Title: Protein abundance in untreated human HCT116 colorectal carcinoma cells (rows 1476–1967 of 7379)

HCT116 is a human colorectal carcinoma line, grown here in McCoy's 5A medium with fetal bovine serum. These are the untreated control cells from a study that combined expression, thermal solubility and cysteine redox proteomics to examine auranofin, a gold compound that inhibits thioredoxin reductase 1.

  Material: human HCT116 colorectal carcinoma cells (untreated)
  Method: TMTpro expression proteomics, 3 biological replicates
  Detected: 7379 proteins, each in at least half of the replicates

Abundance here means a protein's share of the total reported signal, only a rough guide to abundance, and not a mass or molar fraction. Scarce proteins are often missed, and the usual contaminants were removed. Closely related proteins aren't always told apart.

rank,symbol,description,abundance (ppm)
1476,AFG2A,ATPase family gene 2 protein homolog A,90
1477,NDUFB5,"NADH dehydrogenase [ubiquinone] 1 beta subcomplex subunit 5, mitochondrial",90
1478,SH3GL1,Endophilin-A2,90
1479,YAP1,Transcriptional coactivator YAP1,90
1480,GNA13,Guanine nucleotide-binding protein subunit alpha-13,90
1481,PSAP,Prosaposin,90
1482,EDC4,Enhancer of mRNA-decapping protein 4,90
1483,CSRP2,Cysteine and glycine-rich protein 2,89
1484,PRPF4,U4/U6 small nuclear ribonucleoprotein Prp4,89
1485,NHERF2,Na(+)/H(+) exchange regulatory cofactor NHE-RF2,89
1486,SNX3,Sorting nexin-3,89
1487,UBL4A,Ubiquitin-like protein 4A,89
1488,P4HA1,Prolyl 4-hydroxylase subunit alpha-1,89
1489,PIN4,Peptidyl-prolyl cis-trans isomerase NIMA-interacting 4,89
1490,HNRNPR,Heterogeneous nuclear ribonucleoprotein R,89
1491,LDLR,Low-density lipoprotein receptor,89
1492,DTD1,D-aminoacyl-tRNA deacylase 1,88
1493,PSMB3,Proteasome subunit beta type-3,88
1494,RBM14,RNA-binding protein 14,88
1495,MPHOSPH10,U3 small nucleolar ribonucleoprotein protein MPP10,88
1496,MAPK3,Mitogen-activated protein kinase 3,88
1497,DRAP1,Dr1-associated corepressor,88
1498,UCK2,Uridine-cytidine kinase 2,88
1499,RFC2,Replication factor C subunit 2,88
1500,NAPA,Alpha-soluble NSF attachment protein,87
1501,POLDIP3,Polymerase delta-interacting protein 3,87
1502,MCMBP,Mini-chromosome maintenance complex-binding protein,87
1503,CIRBP,Cold-inducible RNA-binding protein,87
1504,NDUFAF2,NADH dehydrogenase [ubiquinone] 1 alpha subcomplex assembly factor 2,87
1505,HMOX2,Heme oxygenase 2,87
1506,DCAF13,DDB1- and CUL4-associated factor 13,87
1507,SNX5,Sorting nexin-5,87
1508,PPL,Periplakin,87
1509,SRPK1,SRSF protein kinase 1,86
1510,SLC7A1,High affinity cationic amino acid transporter 1,86
1511,GPRC5A,Retinoic acid-induced protein 3,86
1512,NOP2,28S rRNA (cytosine(4447)-C(5))-methyltransferase,86
1513,ARF6,ADP-ribosylation factor 6,85
1514,TRIP12,E3 ubiquitin-protein ligase TRIP12,85
1515,UCHL5,Ubiquitin carboxyl-terminal hydrolase isozyme L5,85
1516,CNPY3,Protein canopy homolog 3,85
1517,RRP1B,Ribosomal RNA processing protein 1 homolog B,85
1518,RFC5,Replication factor C subunit 5,85
1519,SRP68,Signal recognition particle subunit SRP68,85
1520,TXNL1,Thioredoxin-like protein 1,85
1521,PUM1,Pumilio homolog 1,85
1522,GPD1L,Glycerol-3-phosphate dehydrogenase 1-like protein,85
1523,DPP7,Dipeptidyl peptidase 2,84
1524,DDAH1,"N(G),N(G)-dimethylarginine dimethylaminohydrolase 1",84
1525,METAP1,Methionine aminopeptidase 1,84
1526,ATL2,Atlastin-2,84
1527,ACAA1,"3-ketoacyl-CoA thiolase, peroxisomal",84
1528,GRHPR,Glyoxylate reductase/hydroxypyruvate reductase,84
1529,SNRPG,Small nuclear ribonucleoprotein G,84
1530,CHD4,Chromodomain-helicase-DNA-binding protein 4,84
1531,TUBB2A,Tubulin beta-2A chain,83
1532,GPX4,Phospholipid hydroperoxide glutathione peroxidase GPX4,83
1533,EREG,Proepiregulin,83
1534,PNPO,Pyridoxine-5'-phosphate oxidase,83
1535,HSD17B12,Very-long-chain 3-oxoacyl-CoA reductase,83
1536,SRPRB,Signal recognition particle receptor subunit beta,83
1537,MAP2K1,Dual specificity mitogen-activated protein kinase kinase 1,83
1538,CORO1B,Coronin-1B,83
1539,STX7,Syntaxin-7,83
1540,GOLM2,Protein GOLM2,83
1541,AIMP1,Aminoacyl tRNA synthase complex-interacting multifunctional protein 1,82
1542,NUP160,Nuclear pore complex protein Nup160,82
1543,GTF2A2,Transcription initiation factor IIA subunit 2,82
1544,SAAL1,Protein SAAL1,82
1545,YLPM1,YLP motif-containing protein 1,82
1546,GALE,UDP-glucose 4-epimerase,82
1547,RAE1,mRNA export factor RAE1,82
1548,ERP44,Endoplasmic reticulum resident protein 44,82
1549,OCIAD2,OCIA domain-containing protein 2,82
1550,SETD3,Actin-histidine N-methyltransferase,82
1551,MVP,Major vault protein,82
1552,TACC1,Transforming acidic coiled-coil-containing protein 1,82
1553,SNX1,Sorting nexin-1,82
1554,NT5C,"5'(3')-deoxyribonucleotidase, cytosolic type",81
1555,ISOC1,Isochorismatase domain-containing protein 1,81
1556,ME2,"NAD-dependent malic enzyme, mitochondrial",81
1557,CWC15,Spliceosome-associated protein CWC15 homolog,81
1558,SRM,Spermidine synthase,81
1559,MDC1,Mediator of DNA damage checkpoint protein 1,81
1560,ECPAS,Proteasome adapter and scaffold protein ECM29,81
1561,TATDN1,Deoxyribonuclease TATDN1,81
1562,IST1,IST1 homolog,81
1563,LYPLA1,Acyl-protein thioesterase 1,81
1564,SLTM,SAFB-like transcription modulator,81
1565,NUP85,Nuclear pore complex protein Nup85,80
1566,TRAPPC3,Trafficking protein particle complex subunit 3,80
1567,NSUN2,RNA cytosine C(5)-methyltransferase NSUN2,80
1568,RPIA,Ribose-5-phosphate isomerase,80
1569,CRELD2,Protein disulfide isomerase CRELD2,80
1570,MCTS1,Malignant T-cell-amplified sequence 1,80
1571,UBXN1,UBX domain-containing protein 1,80
1572,SAP30BP,SAP30-binding protein,80
1573,PROCR,Endothelial protein C receptor,80
1574,ATL3,Atlastin-3,79
1575,PES1,Pescadillo homolog,79
1576,WDR12,Ribosome biogenesis protein WDR12,79
1577,ZNF638,Zinc finger protein 638,79
1578,DECR1,"2,4-dienoyl-CoA reductase [(3E)-enoyl-CoA-producing], mitochondrial",78
1579,HP1BP3,Heterochromatin protein 1-binding protein 3,78
1580,TIMM10,Mitochondrial import inner membrane translocase subunit Tim10,78
1581,MYO5B,Unconventional myosin-Vb,78
1582,SCARB2,Lysosome membrane protein 2,78
1583,FHL2,Four and a half LIM domains protein 2,78
1584,RABGGTA,Geranylgeranyl transferase type-2 subunit alpha,78
1585,CDCP1,CUB domain-containing protein 1,78
1586,MAGEB2,Melanoma-associated antigen B2,78
1587,LSM12,Protein LSM12,78
1588,KPNA2,Importin subunit alpha-1,78
1589,PEX14,Peroxisomal membrane protein PEX14,78
1590,EMD,Emerin,78
1591,ARPC5L,Actin-related protein 2/3 complex subunit 5-like protein,78
1592,UBL5,Ubiquitin-like protein 5,77
1593,SF3A2,Splicing factor 3A subunit 2,77
1594,FDPS,Farnesyl pyrophosphate synthase,77
1595,GABARAPL1,Gamma-aminobutyric acid receptor-associated protein-like 1,77
1596,FERMT2,Fermitin family homolog 2,77
1597,RRP15,RRP15-like protein,77
1598,POMP,Proteasome maturation protein,77
1599,RNPEP,Aminopeptidase B,77
1600,RPL38,Large ribosomal subunit protein eL38,77
1601,NUP107,Nuclear pore complex protein Nup107,77
1602,PNPT1,"Polyribonucleotide nucleotidyltransferase 1, mitochondrial",77
1603,LSM1,U6 snRNA-associated Sm-like protein LSm1,77
1604,SUCLA2,"Succinate--CoA ligase [ADP-forming] subunit beta, mitochondrial",77
1605,LSM6,U6 snRNA-associated Sm-like protein LSm6,77
1606,HNRNPA0,Heterogeneous nuclear ribonucleoprotein A0,76
1607,MTA2,Metastasis-associated protein MTA2,76
1608,PDXP,Chronophin,76
1609,PDS5A,Sister chromatid cohesion protein PDS5 homolog A,76
1610,MACROH2A1,Core histone macro-H2A.1,76
1611,WDR82,WD repeat-containing protein 82,76
1612,ACBD3,Golgi resident protein GCP60,76
1613,BLVRB,Flavin reductase (NADPH),76
1614,FDXR,"NADPH:adrenodoxin oxidoreductase, mitochondrial",76
1615,TRMT112,Multifunctional methyltransferase subunit TRM112-like protein,76
1616,HMGN2,Non-histone chromosomal protein HMG-17,76
1617,MAD2L1,Mitotic spindle assembly checkpoint protein MAD2A,76
1618,ACOT13,Acyl-coenzyme A thioesterase 13,76
1619,IPO9,Importin-9,76
1620,UBE2A,Ubiquitin-conjugating enzyme E2 A,76
1621,CASP3,Caspase-3,75
1622,ARHGAP1,Rho GTPase-activating protein 1,75
1623,DLG1,Disks large homolog 1,75
1624,GOLGA3,Golgin subfamily A member 3,75
1625,RRS1,Ribosome biogenesis regulatory protein homolog,75
1626,AHNAK2,Protein AHNAK2,75
1627,EDF1,Endothelial differentiation-related factor 1,75
1628,FKBP9,Peptidyl-prolyl cis-trans isomerase FKBP9,75
1629,EMG1,Ribosomal RNA small subunit methyltransferase NEP1,75
1630,RAB11FIP1,Rab11 family-interacting protein 1,75
1631,UNC45A,Protein unc-45 homolog A,75
1632,UFM1,Ubiquitin-fold modifier 1,75
1633,SCAMP1,Secretory carrier-associated membrane protein 1,74
1634,NDUFS6,"NADH dehydrogenase [ubiquinone] iron-sulfur protein 6, mitochondrial",74
1635,APP,Amyloid-beta precursor protein,74
1636,PCBP2,Poly(rC)-binding protein 2,74
1637,DBNL,Drebrin-like protein,74
1638,NOC2L,Nucleolar complex protein 2 homolog,74
1639,ATP6V0D1,V-type proton ATPase subunit d 1,74
1640,AP3S1,AP-3 complex subunit sigma-1,74
1641,RPA3,Replication protein A 14 kDa subunit,74
1642,SARS2,"Serine--tRNA ligase, mitochondrial",74
1643,CD9,CD9 antigen,74
1644,H1-0,Histone H1.0,74
1645,RAB13,Ras-related protein Rab-13,74
1646,ALDOC,Fructose-bisphosphate aldolase C,74
1647,EIF3D,Eukaryotic translation initiation factor 3 subunit D,74
1648,SLC38A1,Sodium-coupled neutral amino acid symporter 1,74
1649,CGN,Cingulin,74
1650,GIGYF2,GRB10-interacting GYF protein 2,73
1651,SRRT,Serrate RNA effector molecule homolog,73
1652,VTI1A,Vesicle transport through interaction with t-SNAREs homolog 1A,73
1653,SPTLC2,Serine palmitoyltransferase 2,73
1654,EIF2B2,Translation initiation factor eIF2B subunit beta,73
1655,ATP5IF1,"ATPase inhibitor, mitochondrial",73
1656,XPO7,Exportin-7,73
1657,UTP14A,U3 small nucleolar RNA-associated protein 14 homolog A,73
1658,CASP7,Caspase-7,73
1659,SRP72,Signal recognition particle subunit SRP72,73
1660,PDHX,"Pyruvate dehydrogenase protein X component, mitochondrial",72
1661,MGST1,Microsomal glutathione S-transferase 1,72
1662,PM20D2,Xaa-Arg dipeptidase,72
1663,AP2M1,AP-2 complex subunit mu,72
1664,SLC25A22,Mitochondrial glutamate carrier 1,72
1665,LNPEP,Leucyl-cystinyl aminopeptidase,72
1666,DPH7,Diphthine methyltransferase,72
1667,DBI,Acyl-CoA-binding protein,72
1668,FKBP2,Peptidyl-prolyl cis-trans isomerase FKBP2,72
1669,H1-10,Histone H1.10,72
1670,SAMM50,Sorting and assembly machinery component 50 homolog,72
1671,ELP1,Elongator complex protein 1,72
1672,SCYL2,SCY1-like protein 2,72
1673,GMPPB,Mannose-1-phosphate guanylyltransferase catalytic subunit beta,72
1674,BAG6,Large proline-rich protein BAG6,72
1675,LYPLA2,Acyl-protein thioesterase 2,72
1676,SGPL1,Sphingosine-1-phosphate lyase 1,71
1677,PQBP1,Polyglutamine-binding protein 1,71
1678,NDRG3,Protein NDRG3,71
1679,NECAP1,Adaptin ear-binding coat-associated protein 1,71
1680,XPO5,Exportin-5,71
1681,COX15,Heme A synthase COX15,71
1682,PMM2,Phosphomannomutase 2,71
1683,CHMP1B,Charged multivesicular body protein 1b,71
1684,UBA3,NEDD8-activating enzyme E1 catalytic subunit,71
1685,WDR45B,WD repeat domain phosphoinositide-interacting protein 3,71
1686,SLC25A10,Mitochondrial dicarboxylate carrier,71
1687,STAM,Signal transducing adapter molecule 1,71
1688,SUPT6H,Transcription elongation factor SPT6,71
1689,MYO18A,Unconventional myosin-XVIIIa,71
1690,PTER,N-acetyltaurine hydrolase,71
1691,EIF4G2,Eukaryotic translation initiation factor 4 gamma 2,71
1692,NAT10,RNA cytidine acetyltransferase,70
1693,GABARAPL2,Gamma-aminobutyric acid receptor-associated protein-like 2,70
1694,ARFIP1,Arfaptin-1,70
1695,SEC31A,Protein transport protein Sec31A,70
1696,NIPSNAP2,Protein NipSnap homolog 2,70
1697,TMA7,Translation machinery-associated protein 7,70
1698,EGFR,Epidermal growth factor receptor,70
1699,FBL,rRNA 2'-O-methyltransferase fibrillarin,70
1700,FAF2,FAS-associated factor 2,70
1701,LIN7C,Protein lin-7 homolog C,70
1702,DCTN1,Dynactin subunit 1,70
1703,PRPF6,Pre-mRNA-processing factor 6,70
1704,SQSTM1,Sequestosome-1,70
1705,PDPR,"Pyruvate dehydrogenase phosphatase regulatory subunit, mitochondrial",70
1706,FBXO22,F-box only protein 22,70
1707,SNAP29,Synaptosomal-associated protein 29,70
1708,RRM2B,Ribonucleoside-diphosphate reductase subunit M2 B,70
1709,NHLRC2,NHL repeat-containing protein 2,70
1710,MARS2,"Methionine--tRNA ligase, mitochondrial",70
1711,TMED4,Transmembrane emp24 domain-containing protein 4,70
1712,PPP1CB,Serine/threonine-protein phosphatase PP1-beta catalytic subunit,69
1713,DR1,Protein Dr1,69
1714,RAB4A,Ras-related protein Rab-4A,69
1715,ABRAXAS2,BRISC complex subunit Abraxas 2,69
1716,ATP5MF,"ATP synthase F(0) complex subunit f, mitochondrial",69
1717,CNOT1,CCR4-NOT transcription complex subunit 1,69
1718,PFDN6,Prefoldin subunit 6,69
1719,PODXL,Podocalyxin,69
1720,NUP133,Nuclear pore complex protein Nup133,69
1721,UROD,Uroporphyrinogen decarboxylase,69
1722,METTL3,N(6)-adenosine-methyltransferase catalytic subunit METTL3,68
1723,SEC23B,Protein transport protein Sec23B,68
1724,UBA5,Ubiquitin-like modifier-activating enzyme 5,68
1725,SCAF8,SR-related and CTD-associated factor 8,68
1726,DCAF1,DDB1- and CUL4-associated factor 1,68
1727,ZFR,Zinc finger RNA-binding protein,68
1728,ATP6V1C1,V-type proton ATPase subunit C 1,68
1729,PAXX,Protein PAXX,68
1730,BTF3L4,Transcription factor BTF3 homolog 4,68
1731,PRPF3,U4/U6 small nuclear ribonucleoprotein Prp3,68
1732,POLR2H,"DNA-directed RNA polymerases I, II, and III subunit RPABC3",68
1733,ECI2,Enoyl-CoA delta isomerase 2,68
1734,SPRY4,Protein sprouty homolog 4,68
1735,SPTLC1,Serine palmitoyltransferase 1,68
1736,NDUFA11,NADH dehydrogenase [ubiquinone] 1 alpha subcomplex subunit 11,68
1737,PAFAH1B2,Platelet-activating factor acetylhydrolase IB subunit alpha2,68
1738,SQOR,"Sulfide:quinone oxidoreductase, mitochondrial",68
1739,ISG15,Ubiquitin-like protein ISG15,68
1740,HIBADH,"3-hydroxyisobutyrate dehydrogenase, mitochondrial",68
1741,BRIX1,Ribosome biogenesis protein BRX1 homolog,68
1742,EML4,Echinoderm microtubule-associated protein-like 4,67
1743,CCDC86,Coiled-coil domain-containing protein 86,67
1744,PTP4A2,Protein tyrosine phosphatase type IVA 2,67
1745,SPCS3,Signal peptidase complex subunit 3,67
1746,POLR2E,"DNA-directed RNA polymerases I, II, and III subunit RPABC1",67
1747,QTRT1,Queuine tRNA-ribosyltransferase catalytic subunit 1,67
1748,RTRAF,"RNA transcription, translation and transport factor protein",67
1749,USP39,Ubiquitin carboxyl-terminal hydrolase 39,67
1750,GFM1,"Elongation factor G, mitochondrial",67
1751,SEH1L,Nucleoporin SEH1,67
1752,MYBBP1A,Myb-binding protein 1A,67
1753,PAWR,PRKC apoptosis WT1 regulator protein,67
1754,RARS1,"Arginine--tRNA ligase, cytoplasmic",67
1755,BID,BH3-interacting domain death agonist,67
1756,NCBP2,Nuclear cap-binding protein subunit 2,67
1757,TRIR,Telomerase RNA component interacting RNase,67
1758,SSR1,Translocon-associated protein subunit alpha,67
1759,SAMHD1,Deoxynucleoside triphosphate triphosphohydrolase SAMHD1,67
1760,SON,Protein SON,67
1761,SIPA1L1,Signal-induced proliferation-associated 1-like protein 1,66
1762,CKS1B,Cyclin-dependent kinases regulatory subunit 1,66
1763,SEPHS1,"Selenide, water dikinase 1",66
1764,ARHGAP12,Rho GTPase-activating protein 12,66
1765,TACC2,Transforming acidic coiled-coil-containing protein 2,66
1766,DEK,Protein DEK,66
1767,SMARCA5,SWI/SNF-related matrix-associated actin-dependent regulator of chromatin subfamily A member 5,66
1768,SLC12A2,Solute carrier family 12 member 2,66
1769,YTHDF2,YTH domain-containing family protein 2,66
1770,SLC39A10,Zinc transporter ZIP10,66
1771,BOP1,Ribosome biogenesis protein BOP1,66
1772,SEC63,Translocation protein SEC63 homolog,66
1773,PPP2R5B,Serine/threonine-protein phosphatase 2A 56 kDa regulatory subunit beta isoform,66
1774,GCLM,Glutamate--cysteine ligase regulatory subunit,65
1775,NENF,Neudesin,65
1776,HEATR1,HEAT repeat-containing protein 1,65
1777,WDR26,WD repeat-containing protein 26,65
1778,EMC1,ER membrane protein complex subunit 1,65
1779,ABI1,Abl interactor 1,65
1780,GALK1,Galactokinase,65
1781,AK4,"Adenylate kinase 4, mitochondrial",65
1782,SIAE,Sialate O-acetylesterase,65
1783,DPH5,Diphthine methyl ester synthase,65
1784,DDX54,ATP-dependent RNA helicase DDX54,65
1785,KDSR,3-ketodihydrosphingosine reductase,65
1786,SYNGR2,Synaptogyrin-2,65
1787,KDELR1,ER lumen protein-retaining receptor 1,65
1788,CHMP3,Charged multivesicular body protein 3,65
1789,RGS10,Regulator of G-protein signaling 10,65
1790,DDX23,Probable ATP-dependent RNA helicase DDX23,64
1791,YRDC,Threonylcarbamoyl-AMP synthase,64
1792,ERGIC3,Endoplasmic reticulum-Golgi intermediate compartment protein 3,64
1793,SP100,Nuclear autoantigen Sp-100,64
1794,SNAP23,Synaptosomal-associated protein 23,64
1795,NDUFC2,NADH dehydrogenase [ubiquinone] 1 subunit C2,64
1796,DYNLRB1,Dynein light chain roadblock-type 1,64
1797,TRIP6,Thyroid receptor-interacting protein 6,64
1798,PACSIN2,Protein kinase C and casein kinase substrate in neurons protein 2,64
1799,STAU1,Double-stranded RNA-binding protein Staufen homolog 1,64
1800,PPP1R8,Nuclear inhibitor of protein phosphatase 1,64
1801,CSNK2A2,Casein kinase II subunit alpha',64
1802,SDSL,Serine dehydratase-like,63
1803,GOLGA6L22,Golgin subfamily A member 6-like protein 22,63
1804,UBQLN4,Ubiquilin-4,63
1805,MVD,Diphosphomevalonate decarboxylase,63
1806,RABL6,Rab-like protein 6,63
1807,PDLIM7,PDZ and LIM domain protein 7,63
1808,CRKL,Crk-like protein,63
1809,MOV10,Helicase MOV-10,63
1810,NDUFA9,"NADH dehydrogenase [ubiquinone] 1 alpha subcomplex subunit 9, mitochondrial",63
1811,MYO1B,Unconventional myosin-Ib,63
1812,IMPDH1,Inosine-5'-monophosphate dehydrogenase 1,63
1813,AP1G1,AP-1 complex subunit gamma-1,63
1814,PFDN1,Prefoldin subunit 1,63
1815,ATP2B4,Plasma membrane calcium-transporting ATPase 4,62
1816,DPP9,Dipeptidyl peptidase 9,62
1817,UBFD1,Ubiquitin domain-containing protein UBFD1,62
1818,ENOSF1,Mitochondrial enolase superfamily member 1,62
1819,PREB,Guanine nucleotide-exchange factor SEC12,62
1820,CLPB,Mitochondrial disaggregase,62
1821,PRPF40A,Pre-mRNA-processing factor 40 homolog A,62
1822,ACTL6A,Actin-like protein 6A,62
1823,CSTB,Cystatin-B,62
1824,MCAM,Cell surface glycoprotein MUC18,62
1825,POLDIP2,Polymerase delta-interacting protein 2,62
1826,ACOT9,"Acyl-coenzyme A thioesterase 9, mitochondrial",62
1827,GTF2I,General transcription factor II-I,62
1828,QDPR,Dihydropteridine reductase,61
1829,LARP1,La-related protein 1,61
1830,C19orf53,Leydig cell tumor 10 kDa protein homolog,61
1831,NOP56,Nucleolar protein 56,61
1832,LAMTOR1,Ragulator complex protein LAMTOR1,61
1833,LRRFIP2,Leucine-rich repeat flightless-interacting protein 2,61
1834,NOL7,U3 small nucleolar RNA-associated protein NOL7,61
1835,KITLG,Kit ligand,61
1836,NPM3,Nucleoplasmin-3,61
1837,SEC62,Translocation protein SEC62,61
1838,NDRG1,Protein NDRG1,61
1839,ATP2C1,Calcium-transporting ATPase type 2C member 1,61
1840,NT5DC3,5'-nucleotidase domain-containing protein 3,61
1841,ARHGAP18,Rho GTPase-activating protein 18,61
1842,CASP6,Caspase-6,61
1843,USP15,Ubiquitin carboxyl-terminal hydrolase 15,61
1844,WNK1,Serine/threonine-protein kinase WNK1,61
1845,ADI1,Acireductone dioxygenase,61
1846,RAB5B,Ras-related protein Rab-5B,61
1847,TMF1,TATA element modulatory factor,61
1848,USP9X,Ubiquitin carboxyl-terminal hydrolase 9X,60
1849,RCN2,Reticulocalbin-2,60
1850,GNAI3,Guanine nucleotide-binding protein G(i) subunit alpha-3,60
1851,CAMK2D,Calcium/calmodulin-dependent protein kinase type II subunit delta,60
1852,NUDCD3,NudC domain-containing protein 3,60
1853,GTPBP4,GTP-binding protein 4,60
1854,TSG101,Tumor susceptibility gene 101 protein,60
1855,SCRIB,Protein scribble homolog,60
1856,GLA,Alpha-galactosidase A,60
1857,SLC39A14,Metal cation symporter ZIP14,60
1858,DHX29,ATP-dependent RNA helicase DHX29,60
1859,PBK,Lymphokine-activated killer T-cell-originated protein kinase,60
1860,PCK2,"Phosphoenolpyruvate carboxykinase [GTP], mitochondrial",60
1861,SSR2,Translocon-associated protein subunit beta,60
1862,WDR70,WD repeat-containing protein 70,60
1863,TOMM22,Mitochondrial import receptor subunit TOM22 homolog,60
1864,CLPP,"ATP-dependent Clp protease proteolytic subunit, mitochondrial",60
1865,COPS7A,COP9 signalosome complex subunit 7a,60
1866,NUP54,Nucleoporin p54,59
1867,SEPTIN10,Septin-10,59
1868,NDUFS4,"NADH dehydrogenase [ubiquinone] iron-sulfur protein 4, mitochondrial",59
1869,RBBP6,E3 ubiquitin-protein ligase RBBP6,59
1870,YES1,Tyrosine-protein kinase Yes,59
1871,CDC5L,Cell division cycle 5-like protein,59
1872,PCM1,Pericentriolar material 1 protein,59
1873,ROCK1,Rho-associated protein kinase 1,59
1874,TP53BP1,TP53-binding protein 1,59
1875,ATP5F1E,"ATP synthase F(1) complex subunit epsilon, mitochondrial",59
1876,EHD4,EH domain-containing protein 4,59
1877,RWDD1,RWD domain-containing protein 1,59
1878,ATXN10,Ataxin-10,59
1879,SPINT2,Kunitz-type protease inhibitor 2,59
1880,LYPLAL1,Lysophospholipase-like protein 1,59
1881,SNRPD3,Small nuclear ribonucleoprotein Sm D3,59
1882,ALDH2,"Aldehyde dehydrogenase, mitochondrial",59
1883,ISY1,Pre-mRNA-splicing factor ISY1 homolog,59
1884,TRIM25,E3 ubiquitin/ISG15 ligase TRIM25,59
1885,PAIP1,Polyadenylate-binding protein-interacting protein 1,59
1886,TNPO3,Transportin-3,59
1887,GHITM,Growth hormone-inducible transmembrane protein,58
1888,PSMD10,26S proteasome non-ATPase regulatory subunit 10,58
1889,CD81,CD81 antigen,58
1890,RAC3,Ras-related C3 botulinum toxin substrate 3,58
1891,MXRA7,Matrix-remodeling-associated protein 7,58
1892,NAE1,NEDD8-activating enzyme E1 regulatory subunit,58
1893,DIP2B,Disco-interacting protein 2 homolog B,58
1894,SNX9,Sorting nexin-9,58
1895,HIP1R,Huntingtin-interacting protein 1-related protein,58
1896,RABEP1,Rab GTPase-binding effector protein 1,58
1897,UBXN4,UBX domain-containing protein 4,58
1898,MGME1,Mitochondrial genome maintenance exonuclease 1,58
1899,RPAP3,RNA polymerase II-associated protein 3,58
1900,DNAJC9,DnaJ homolog subfamily C member 9,58
1901,SLC25A4,ADP/ATP translocase 1,57
1902,WASHC2C,WASH complex subunit 2C,57
1903,PPP4R2,Serine/threonine-protein phosphatase 4 regulatory subunit 2,57
1904,H2AZ2,Histone H2A.V,57
1905,HINT2,Adenosine 5'-monophosphoramidase HINT2,57
1906,GOLGA4,Golgin subfamily A member 4,57
1907,PUDP,Pseudouridine-5'-phosphatase,57
1908,CLPX,"ATP-dependent clpX-like chaperone, mitochondrial",57
1909,SART1,U4/U6.U5 tri-snRNP-associated protein 1,57
1910,GSTT2B,Glutathione S-transferase theta-2B,57
1911,SEC24C,Protein transport protein Sec24C,57
1912,NRAS,GTPase NRas,57
1913,NECTIN2,Nectin-2,57
1914,EPS8,Epidermal growth factor receptor kinase substrate 8,57
1915,NFKB2,Nuclear factor NF-kappa-B p100 subunit,57
1916,RAB12,Ras-related protein Rab-12,56
1917,SEPTIN8,Septin-8,56
1918,IGF2BP2,Insulin-like growth factor 2 mRNA-binding protein 2,56
1919,RNF114,E3 ubiquitin-protein ligase RNF114,56
1920,H2AX,Histone H2AX,56
1921,ATP6V0A1,V-type proton ATPase 116 kDa subunit a 1,56
1922,CPSF7,Cleavage and polyadenylation specificity factor subunit 7,56
1923,EPS8L2,Epidermal growth factor receptor kinase substrate 8-like protein 2,56
1924,VSNL1,Visinin-like protein 1,56
1925,RCC1,Regulator of chromosome condensation,56
1926,CXADR,Coxsackievirus and adenovirus receptor,56
1927,MRPL4,Large ribosomal subunit protein uL4m,56
1928,NIT1,Deaminated glutathione amidase,56
1929,EMC7,Endoplasmic reticulum membrane protein complex subunit 7,56
1930,DERA,Deoxyribose-phosphate aldolase,55
1931,CTH,Cystathionine gamma-lyase,55
1932,LAMC1,Laminin subunit gamma-1,55
1933,TSR1,Pre-rRNA-processing protein TSR1 homolog,55
1934,ASAH1,Acid ceramidase,55
1935,SLC38A2,Sodium-coupled neutral amino acid symporter 2,55
1936,YJU2,Splicing factor YJU2,55
1937,HMGCS1,"Hydroxymethylglutaryl-CoA synthase, cytoplasmic",55
1938,GSK3A,Glycogen synthase kinase-3 alpha,55
1939,HTATIP2,Protein HTATIP2,55
1940,ACP1,Low molecular weight phosphotyrosine protein phosphatase,55
1941,SCFD1,Sec1 family domain-containing protein 1,55
1942,DBR1,Lariat debranching enzyme,55
1943,DHX30,ATP-dependent RNA helicase DHX30,55
1944,FDX1,"Adrenodoxin, mitochondrial",55
1945,DHX16,Pre-mRNA-splicing factor ATP-dependent RNA helicase DHX16,55
1946,TRA2B,Transformer-2 protein homolog beta,55
1947,PDCD10,Programmed cell death protein 10,55
1948,DIS3,Exosome complex exonuclease RRP44,55
1949,NUP214,Nuclear pore complex protein Nup214,54
1950,PABPN1,Polyadenylate-binding protein 2,54
1951,DCTN5,Dynactin subunit 5,54
1952,PREPL,Prolyl endopeptidase-like,54
1953,PUS7,Pseudouridylate synthase 7 homolog,54
1954,SURF4,Surfeit locus protein 4,54
1955,PEX19,Peroxisomal biogenesis factor 19,54
1956,SCRN1,Secernin-1,54
1957,SEL1L,Protein sel-1 homolog 1,54
1958,EPS15L1,Epidermal growth factor receptor substrate 15-like 1,54
1959,PPP4R3A,Serine/threonine-protein phosphatase 4 regulatory subunit 3A,54
1960,COX6B1,Cytochrome c oxidase subunit 6B1,54
1961,MET,Hepatocyte growth factor receptor,54
1962,RAP1GDS1,Rap1 GTPase-GDP dissociation stimulator 1,54
1963,OGFR,Opioid growth factor receptor,53
1964,DPY30,Protein dpy-30 homolog,53
1965,SMC4,Structural maintenance of chromosomes protein 4,53
1966,POFUT1,GDP-fucose protein O-fucosyltransferase 1,53
1967,GPN1,GPN-loop GTPase 1,53